Glycine max LOC100799842 (Peroxygenase 5)

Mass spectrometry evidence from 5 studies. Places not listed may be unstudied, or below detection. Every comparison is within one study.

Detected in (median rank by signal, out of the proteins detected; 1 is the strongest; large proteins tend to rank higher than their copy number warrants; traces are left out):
- tofu [#930 of 1300 (1 study)]
- leaf [#2400 of 4500 (2 studies, 1100 to 3700)]
- alternative protein food [#2400 of 4300 (1 study)]

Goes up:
- flooding (2 days) vs non-flooded, in wild type — roots including hypocotyl of 4-day-old soybean seedlings, cultivar Enrei — 2.3-fold (n=3)